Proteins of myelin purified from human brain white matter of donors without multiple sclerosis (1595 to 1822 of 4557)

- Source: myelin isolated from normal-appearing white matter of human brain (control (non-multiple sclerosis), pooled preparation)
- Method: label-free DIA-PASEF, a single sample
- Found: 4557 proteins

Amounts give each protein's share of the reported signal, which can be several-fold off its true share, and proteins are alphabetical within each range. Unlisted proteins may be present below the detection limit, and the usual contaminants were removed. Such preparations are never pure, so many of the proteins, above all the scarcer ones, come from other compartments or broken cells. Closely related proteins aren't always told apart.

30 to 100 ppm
Alanyl-tRNA editing protein Aarsd1 (AARSD1): annotated in: cytoplasm; ATP-binding cassette sub-family F member 1 (ABCF1): annotated in: cytoplasm and nucleus; Actin-related protein 2 (ACTR2): annotated in: cytoplasm and cytoskeleton; Activin receptor type-1 (ACVR1): annotated in: membrane; 1-acyl-sn-glycerol-3-phosphate acyltransferase gamma (AGPAT3): annotated in: endoplasmic reticulum and nucleus; GTP:AMP phosphotransferase AK3, mitochondrial (AK3): annotated in: mitochondrion; Aflatoxin B1 aldehyde reductase member 2 (AKR7A2): annotated in: mitochondrion and Golgi; AMP deaminase 2 (AMPD2); AP-1 complex subunit sigma-1A (AP1S1): annotated in: Golgi and cytoplasmic vesicle membrane; DCC-interacting protein 13-alpha (APPL1): annotated in: early endosome membrane and nucleus; DCC-interacting protein 13-beta (APPL2): annotated in: early endosome membrane and nucleus; Arf-GAP with Rho-GAP domain, ANK repeat and PH domain-containing protein 1 (ARAP1): annotated in: cytoplasm and Golgi; Arf-GAP with Rho-GAP domain, ANK repeat and PH domain-containing protein 2 (ARAP2): annotated in: cytoplasm; Coatomer subunit delta (ARCN1): annotated in: cytoplasm and Golgi.
Rho GTPase-activating protein 26 (ARHGAP26): annotated in: endosome membrane and cytoplasm; Rho guanine nucleotide exchange factor 37 (ARHGEF37); ADP-ribosylation factor-like protein 6 (ARL6): annotated in: cell projection and cilium membrane; Actin-related protein 2/3 complex subunit 3 (ARPC3): annotated in: cytoplasm and cytoskeleton; Activating signal cointegrator 1 complex subunit 3 (ASCC3): annotated in: nucleus and cytoplasm; ATPase family AAA domain-containing protein 3A (ATAD3A): annotated in: mitochondrion; Sodium/potassium-transporting ATPase subunit beta-3 (ATP1B3): annotated in: apical cell membrane and basolateral cell membrane; ATP synthase mitochondrial F1 complex assembly factor 1 (ATPAF1): annotated in: mitochondrion; Butyrophilin subfamily 2 member A1 (BTN2A1): annotated in: membrane; Uncharacterized protein C6orf136 (C6orf136); Calcium-dependent secretion activator 1 (CADPS): annotated in: synapse and cytoplasmic vesicle; CaM kinase-like vesicle-associated protein (CAMKV): annotated in: cell membrane and cytoplasmic vesicle membrane; Catalase (CAT): annotated in: peroxisome; ADP-ribosyl cyclase/cyclic ADP-ribose hydrolase 1 (CD38): annotated in: cell surface and membrane.
CDK5 regulatory subunit-associated protein 3 (CDK5RAP3): annotated in: endoplasmic reticulum and cytoplasm; H(+)/Cl(-) exchange transporter 3 (CLCN3): annotated in: early endosome membrane and late endosome membrane; C-type lectin domain family 2 member L (CLEC2L): annotated in: membrane; CAP-Gly domain-containing linker protein 1 (CLIP1): annotated in: cytoplasm and cytoskeleton; Metal transporter CNNM4 (CNNM4): annotated in: cell membrane; Bifunctional coenzyme A synthase (COASY): annotated in: cytoplasm and mitochondrion; Coatomer subunit beta' (COPB2): annotated in: cytoplasm and cytosol; COP9 signalosome complex subunit 5 (COPS5): annotated in: cytoplasm and cytosol; Ceramide-1-phosphate transfer protein (CPTP): annotated in: cytoplasm and cytosol; Cysteine-rich protein 2 (CRIP2); NADH-cytochrome b5 reductase 1 (CYB5R1): annotated in: membrane; NADH-cytochrome b5 reductase 2 (CYB5R2); Dystroglycan 1 (DAG1): annotated in: secreted and extracellular space; Aspartate--tRNA ligase, cytoplasmic (DARS1): annotated in: cytoplasm and cytosol.
Serine/threonine-protein kinase DCLK1 (DCLK1); ATP-dependent RNA helicase DDX19A (DDX19A): annotated in: cytoplasm and nucleus; Disks large-associated protein 4 (DLGAP4): annotated in: membrane; DnaJ homolog subfamily A member 3, mitochondrial (DNAJA3): annotated in: mitochondrion and cytoplasm; DnaJ homolog subfamily C member 3 (DNAJC3): annotated in: endoplasmic reticulum; Dual serine/threonine and tyrosine protein kinase (DSTYK): annotated in: cytoplasm and cell membrane; D-aminoacyl-tRNA deacylase 1 (DTD1): annotated in: nucleus and cytoplasm; Dual specificity protein phosphatase 3 (DUSP3): annotated in: nucleus and cytoplasm; 3-beta-hydroxysteroid-Delta(8),Delta(7)-isomerase (EBP): annotated in: endoplasmic reticulum and nucleus; Elongation factor 1-gamma (EEF1G); Eukaryotic translation initiation factor 1 (EIF1): annotated in: cytoplasm; Eukaryotic translation initiation factor 1A, X-chromosomal (EIF1AX): annotated in: cytoplasm; Eukaryotic translation initiation factor 2 subunit 2 (EIF2S2): annotated in: cytoplasm and cytosol; Eukaryotic translation initiation factor 3 subunit C-like protein (EIF3CL/EIF3C): annotated in: cytoplasm.
Eukaryotic initiation factor 4A-III (EIF4A3): annotated in: nucleus and cytoplasm; Elongator complex protein 1 (ELP1): annotated in: cytoplasm and nucleus; Emerin (EMD): annotated in: nucleus; Ephrin type-B receptor 2 (EPHB2): annotated in: cell membrane and cell projection; Epidermal growth factor receptor substrate 15 (EPS15): annotated in: cytoplasm and cell membrane; Extended synaptotagmin-2 (ESYT2): annotated in: cell membrane and endoplasmic reticulum; Ezrin (EZR): annotated in: apical cell membrane and cell projection; Fatty acid-binding protein, heart (FABP3): annotated in: cytoplasm; Fas apoptotic inhibitory molecule 1 (FAIM): annotated in: cytoplasm; Protein FAM131B (FAM131B); Protein FAM210A (FAM210A): annotated in: membrane and mitochondrion; Protein FAM234A (FAM234A): annotated in: membrane; Ferrochelatase, mitochondrial (FECH): annotated in: mitochondrion; Protein farnesyltransferase subunit beta (FNTB).
Gamma-aminobutyric acid receptor-associated protein (GABARAP): annotated in: cytoplasmic vesicle and autophagosome membrane; GRB2-associated and regulator of MAPK protein 1 (GAREM1); Glyoxalase domain-containing protein 4 (GLOD4): annotated in: mitochondrion; Guanine nucleotide-binding protein subunit beta-5 (GNB5): annotated in: membrane; Golgi phosphoprotein 3 (GOLPH3): annotated in: Golgi and mitochondrion; Glutathione peroxidase 1 (GPX1): annotated in: cytoplasm and mitochondrion; Glutamate receptor 2 (GRIA2): annotated in: cell membrane and postsynaptic cell membrane; Glutathione reductase, mitochondrial (GSR): annotated in: mitochondrion and cytoplasm; Histidine--tRNA ligase, mitochondrial (HARS2): annotated in: mitochondrion; 3-hydroxyisobutyryl-CoA hydrolase, mitochondrial (HIBCH): annotated in: mitochondrion; Heterogeneous nuclear ribonucleoprotein F (HNRNPF): annotated in: nucleus and nucleoplasm; Heterogeneous nuclear ribonucleoprotein K (HNRNPK): annotated in: cytoplasm and nucleus; Heterogeneous nuclear ribonucleoprotein R (HNRNPR): annotated in: nucleus and microsome; Hypoxanthine-guanine phosphoribosyltransferase (HPRT1): annotated in: cytoplasm.
Hydroxysteroid dehydrogenase-like protein 2 (HSDL2): annotated in: peroxisome and mitochondrion; Heat shock 70 kDa protein 13 (HSPA13): annotated in: microsome and endoplasmic reticulum; Immunoglobulin heavy constant gamma 2 (IGHG2): annotated in: secreted and cell membrane; Importin-5 (IPO5): annotated in: cytoplasm and nucleus; Integral membrane protein 2B (ITM2B): annotated in: Golgi and cell membrane; Intersectin-1 (ITSN1): annotated in: endomembrane system and synapse; Protein jagunal homolog 1 (JAGN1): annotated in: endoplasmic reticulum; Junctional adhesion molecule B (JAM2): annotated in: cell membrane and cell junction; Josephin-1 (JOSD1): annotated in: cell membrane and cytoplasm; Kinesin-associated protein 3 (KIFAP3); L-2-hydroxyglutarate dehydrogenase, mitochondrial (L2HGDH): annotated in: mitochondrion; Low density lipoprotein receptor adapter protein 1 (LDLRAP1): annotated in: cytoplasm; LIM domain kinase 1 (LIMK1): annotated in: cytoplasm and nucleus; Protein lin-7 homolog C (LIN7C): annotated in: cell membrane and basolateral cell membrane.
Low-density lipoprotein receptor-related protein 2 (LRP2): annotated in: apical cell membrane and endosome lumen; E3 ubiquitin-protein ligase listerin (LTN1): annotated in: cytoplasm and cytosol; Leucine-zipper-like transcriptional regulator 1 (LZTR1): annotated in: endomembrane system and recycling endosome; MAP kinase-activating death domain protein (MADD): annotated in: cell membrane and cytoplasm; Mitogen-activated protein kinase kinase kinase 5 (MAP3K5): annotated in: cytoplasm and endoplasmic reticulum; Mitogen-activated protein kinase kinase kinase kinase 4 (MAP4K4): annotated in: cytoplasm; Mitogen-activated protein kinase 8 (MAPK8): annotated in: cytoplasm and nucleus; Microtubule-associated protein RP/EB family member 1 (MAPRE1): annotated in: cytoplasm and cytoskeleton; Serine/threonine-protein kinase MARK2 (MARK2): annotated in: cell membrane and cytoplasm; NAD-dependent malic enzyme, mitochondrial (ME2): annotated in: mitochondrion; Mitofusin-2 (MFN2): annotated in: mitochondrion; Malectin (MLEC): annotated in: endoplasmic reticulum; Myeloid leukemia factor 2 (MLF2): annotated in: cytoplasm and nucleus; Target of rapamycin complex subunit LST8 (MLST8): annotated in: lysosome and cytoplasm.
Large ribosomal subunit protein mL38 (MRPL38): annotated in: mitochondrion; Myotubularin (MTM1): annotated in: cytoplasm and cell membrane; Phosphatidylinositol-3-phosphate phosphatase MTMR1 (MTMR1): annotated in: cell membrane and cytoplasm; NAD kinase 2, mitochondrial (NADK2): annotated in: mitochondrion; NAD(P)H-hydrate epimerase (NAXE): annotated in: mitochondrion and secreted; Protein NDRG3 (NDRG3); Glycylpeptide N-tetradecanoyltransferase 2 (NMT2): annotated in: cytoplasm and membrane; Iron-sulfur cluster transfer protein NUBPL (NUBPL): annotated in: mitochondrion; Nuclear migration protein nudC (NUDC): annotated in: cytoplasm and cytoskeleton; Acyl-coenzyme A diphosphatase NUDT19 (NUDT19): annotated in: peroxisome; Ornithine aminotransferase, mitochondrial (OAT): annotated in: mitochondrion; OCIA domain-containing protein 1 (OCIAD1): annotated in: endosome; Opioid growth factor receptor (OGFR): annotated in: cytoplasm and nucleus; Proliferation-associated protein 2G4 (PA2G4): annotated in: cytoplasm and nucleus.
4'-phosphopantetheine phosphatase (PANK4): annotated in: cytoplasm; Phosphoenolpyruvate carboxykinase [GTP], mitochondrial (PCK2): annotated in: mitochondrion; 3',5'-cyclic-AMP phosphodiesterase 4D (PDE4D): annotated in: apical cell membrane and cytoplasm; Protein disulfide-isomerase A6 (PDIA6): annotated in: endoplasmic reticulum and cell membrane; [Pyruvate dehydrogenase (acetyl-transferring)] kinase isozyme 2, mitochondrial (PDK2): annotated in: mitochondrion; Plakophilin-4 (PKP4): annotated in: cell junction and desmosome; Pleckstrin homology domain-containing family A member 2 (PLEKHA2): annotated in: cytoplasm and cell membrane; Phospholipid scramblase 4 (PLSCR4): annotated in: cell membrane and nucleus; Protein O-linked-mannose beta-1,4-N-acetylglucosaminyltransferase 2 (POMGNT2): annotated in: endoplasmic reticulum; Inorganic pyrophosphatase (PPA1): annotated in: cytoplasm; Protein phosphatase 1 regulatory subunit 12B (PPP1R12B): annotated in: cytoplasm and cytoskeleton; Protein phosphatase 1 regulatory inhibitor subunit 16B (PPP1R16B): annotated in: cell membrane and nucleus; Serine/threonine-protein phosphatase 2A 56 kDa regulatory subunit beta isoform (PPP2R5B): annotated in: cytoplasm; Serine/threonine-protein phosphatase 5 (PPP5C): annotated in: nucleus and cytoplasm.
Phosphatidylinositol 3,4,5-trisphosphate-dependent Rac exchanger 1 protein (PREX1): annotated in: cytoplasm and cytosol; Protein kinase C theta type (PRKCQ): annotated in: cytoplasm and cell membrane; Ribose-phosphate pyrophosphokinase 2 (PRPS2); Phosphoribosyl pyrophosphate synthase-associated protein 2 (PRPSAP2); Proline-rich protein 18 (PRR18); Proteasome subunit alpha type-7 (PSMA7): annotated in: cytoplasm and nucleus; 26S proteasome non-ATPase regulatory subunit 1 (PSMD1); 26S proteasome non-ATPase regulatory subunit 10 (PSMD10): annotated in: cytoplasm and nucleus; 26S proteasome non-ATPase regulatory subunit 14 (PSMD14); 26S proteasome non-ATPase regulatory subunit 4 (PSMD4); Proteasome inhibitor PI31 subunit (PSMF1): annotated in: cytoplasm and endoplasmic reticulum; Prostaglandin E synthase 2 (PTGES2): annotated in: Golgi and cytoplasm; Queuosine 5'-phosphate N-glycosylase/hydrolase (QNG1); Ras-related protein Rab-7L1 (RAB29): annotated in: cell membrane and cytoplasm.
Ras-related protein Ral-B (RALB): annotated in: cell membrane and midbody; RasGAP-activating-like protein 1 (RASAL1); Histone-binding protein RBBP7 (RBBP7): annotated in: nucleus; RalBP1-associated Eps domain-containing protein 2 (REPS2): annotated in: cytoplasm; E3 ubiquitin-protein ligase RNF123 (RNF123): annotated in: cytoplasm; RING finger protein 141 (RNF141): annotated in: membrane; Large ribosomal subunit protein eL21 (RPL21): annotated in: cytoplasm and cytosol; Large ribosomal subunit protein eL43 (RPL37A): annotated in: cytoplasm; Large ribosomal subunit protein uL4 (RPL4): annotated in: cytoplasm; Small ribosomal subunit protein eS25 (RPS25): annotated in: cytoplasm; Small ribosomal subunit protein eS4, X isoform (RPS4X): annotated in: cytoplasm and nucleus; RNA 3'-terminal phosphate cyclase (RTCA): annotated in: nucleus and nucleoplasm; RNA transcription, translation and transport factor protein (RTRAF): annotated in: nucleus and cytoplasm; Sphingosine 1-phosphate receptor 5 (S1PR5): annotated in: cell membrane.
Secretory carrier-associated membrane protein 1 (SCAMP1): annotated in: Golgi and recycling endosome membrane; Stearoyl-CoA desaturase 5 (SCD5): annotated in: endoplasmic reticulum; Semaphorin-7A (SEMA7A): annotated in: cell membrane; Leukocyte elastase inhibitor (SERPINB1): annotated in: secreted and cytoplasm; Sideroflexin-5 (SFXN5): annotated in: mitochondrion; Endophilin-A2 (SH3GL1): annotated in: cytoplasm and early endosome membrane; SH3 and PX domain-containing protein 2B (SH3PXD2B): annotated in: cytoplasm and cell projection; NAD-dependent protein deacylase sirtuin-5, mitochondrial (SIRT5): annotated in: mitochondrion and cytoplasm; Mitochondrial dicarboxylate carrier (SLC25A10): annotated in: mitochondrion; Mitochondrial uncoupling protein 4 (SLC25A27): annotated in: mitochondrion; Band 3 anion transport protein (SLC4A1): annotated in: cell membrane and basolateral cell membrane; Sodium- and chloride-dependent glycine transporter 1 (SLC6A9): annotated in: cell membrane; Sodium/calcium exchanger 2 (SLC8A2): annotated in: cell membrane and basolateral cell membrane; STE20-like serine/threonine-protein kinase (SLK): annotated in: cytoplasm.
Stromal membrane-associated protein 2 (SMAP2): annotated in: cytoplasm; Histone-lysine N-methyltransferase SMYD3 (SMYD3): annotated in: cytoplasm and nucleus; Putative small nuclear ribonucleoprotein G-like protein 15 (SNRPGP15/SNRPG): annotated in: nucleus; Sorting nexin-17 (SNX17): annotated in: cytoplasm and early endosome; Sorting nexin-2 (SNX2): annotated in: early endosome membrane and cell projection; Sorting nexin-30 (SNX30): annotated in: early endosome membrane; Sorcin (SRI): annotated in: cytoplasm and sarcoplasmic reticulum membrane; Spermidine synthase (SRM); STAM-binding protein (STAMBP): annotated in: nucleus and membrane; Stromal interaction molecule 1 (STIM1): annotated in: cell membrane and endoplasmic reticulum; Serine/threonine-protein kinase 24 (STK24): annotated in: cytoplasm and nucleus; STE20-related kinase adapter protein beta (STRADB): annotated in: nucleus and cytoplasm; Succinate--CoA ligase [GDP-forming] subunit beta, mitochondrial (SUCLG2): annotated in: mitochondrion; TBC1 domain family member 1 (TBC1D1): annotated in: nucleus.
TBC1 domain family member 10B (TBC1D10B): annotated in: cytoplasm and cell membrane; TBC1 domain family member 15 (TBC1D15): annotated in: cytoplasm; Protein TFG (TFG): annotated in: endoplasmic reticulum; Transmembrane and coiled-coil domain protein 3 (TMCC3): annotated in: endoplasmic reticulum; Transmembrane emp24 domain-containing protein 7 (TMED7): annotated in: endoplasmic reticulum and Golgi; Transmembrane protein 14C (TMEM14C): annotated in: mitochondrion; Transmembrane protein 160 (TMEM160): annotated in: mitochondrion; Mitochondrial import receptor subunit TOM70 (TOMM70): annotated in: mitochondrion; Tropomyosin alpha-1 chain (TPM1): annotated in: cytoplasm and cytoskeleton; Tropomyosin alpha-3 chain (TPM3): annotated in: cytoplasm and cytoskeleton; Tumor protein p63-regulated gene 1-like protein (TPRG1L): annotated in: cytoplasmic vesicle and secretory vesicle; Trafficking protein particle complex subunit 2-like protein (TRAPPC2L): annotated in: cytoplasm and perinuclear region; Trafficking protein particle complex subunit 5 (TRAPPC5): annotated in: Golgi and endoplasmic reticulum; Hamartin (TSC1): annotated in: lysosome and cytoplasm.
Tuberin (TSC2): annotated in: lysosome and cytoplasm; TSC22 domain family protein 2 (TSC22D2); Tetraspanin-7 (TSPAN7): annotated in: membrane; Tubulin--tyrosine ligase-like protein 12 (TTLL12): annotated in: cytoplasm and midbody; Ubiquitin-protein ligase E3C (UBE3C); E3 ubiquitin-protein ligase UBR4 (UBR4): annotated in: cytoplasm and cytoskeleton; Netrin receptor UNC5B (UNC5B): annotated in: cell membrane and membrane raft; Regulator of nonsense transcripts 1 (UPF1): annotated in: cytoplasm and p-body; Cytochrome b-c1 complex subunit 9 (UQCR10): annotated in: mitochondrion; Ubiquitin carboxyl-terminal hydrolase 32 (USP32): annotated in: Golgi; Synaptic vesicle membrane protein VAT-1 homolog-like (VAT1L); Deubiquitinating protein VCPIP1 (VCPIP1): annotated in: nucleus and cytoplasm; Intermembrane lipid transfer protein VPS13A (VPS13A): annotated in: mitochondrion and endoplasmic reticulum; Vam6/Vps39-like protein (VPS39): annotated in: cytoplasm and lysosome.
Vacuolar protein sorting-associated protein 51 homolog (VPS51): annotated in: Golgi and recycling endosome; WASH complex subunit 4 (WASHC4): annotated in: early endosome; Xaa-Pro aminopeptidase 1 (XPNPEP1): annotated in: cytoplasm and cytosol; Protein yippee-like 4 (YPEL4): annotated in: nucleus and nucleolus.